Title: Arabidopsis thaliana At4g13180 (Uncharacterized protein) [AT4G13180]

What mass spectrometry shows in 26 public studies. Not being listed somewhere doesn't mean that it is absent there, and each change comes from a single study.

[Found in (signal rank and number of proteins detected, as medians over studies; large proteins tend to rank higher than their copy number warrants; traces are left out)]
- root  rank 500 of 6600 (5 studies, 120 to 3600)
- seed  rank 1100 of 7800 (1 study)
- seedling  rank 1700 of 4700 (13 studies, middle half 1400 to 1900)
- dry seed  rank 1800 of 2800 (1 study)
- leaf  rank 2100 of 3700 (1 study)
- shoot  rank 2800 of 6100 (2 studies, 2200 to 3500)
- whole plant  rank 2800 of 4800 (4 studies, 2300 to 4900)

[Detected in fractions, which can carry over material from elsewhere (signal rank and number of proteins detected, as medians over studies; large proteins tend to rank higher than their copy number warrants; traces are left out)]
- seed, polysomes  rank 440 of 6400 (1 study)
- seed, monosomes  rank 640 of 5900 (1 study)
- hypocotyl, cytosol  rank 660 of 2900 (1 study)

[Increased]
- roots of 14-day-old Arabidopsis thaliana seedlings grown on MS Gelzan plates; proUBQ10::sfGFP-MfnG (OMY-producing) vs wild type: 1.7x (n=3)
- seeds of Arabidopsis thaliana accession Cvi-0 vs seeds of Arabidopsis thaliana accession Col-0; Cvi-0 vs Col-0, imbibed seeds, monosomal fraction: 14x (n=3)
- seeds of Arabidopsis thaliana accession Cvi-0 vs seeds of Arabidopsis thaliana accession Col-0; Cvi-0 vs Col-0, imbibed seeds, polysomal fraction: 14x (n=3)
- seedlings of Arabidopsis thaliana Col-0; 150 mM NaCl for 2 days vs untreated, in Col-0: 2.7x (n=3)
- Arabidopsis thaliana Col-0 plants; nitrogen starvation vs control with nitrogen: 4.2x (n=4)
- Arabidopsis thaliana plants; nitrogen starvation vs control with nitrogen, in atg5 knockout: 3.4x (n=4)
- Arabidopsis thaliana plants; nitrogen starvation vs control with nitrogen, in atg7 knockout: 2.8x (n=4)
- Arabidopsis thaliana plants; nitrogen starvation vs control with nitrogen, in atg8 nine-gene mutant: 3.1x (n=4)

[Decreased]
- dry seeds of Arabidopsis thaliana; YFP-AFP2 overexpression vs Col-0 wild type: 5.4x (n=3)
- roots of Arabidopsis thaliana seedlings; G. diazotrophicus PAL5 volatiles (21 days) vs no volatiles: 1.6x (n=3)
- whole seedlings of Arabidopsis thaliana Col-0 grown 3 days in the dark; 48 h white light vs 0 h (etiolated): 2.2x (n=3)
- whole seedlings of Arabidopsis thaliana Col-0 grown 3 days in the dark; 72 h white light vs 0 h (etiolated): 2.9x (n=3)
- whole seedlings of Arabidopsis thaliana Col-0 grown 3 days in the dark; 96 h white light vs 0 h (etiolated): 3.1x (n=3)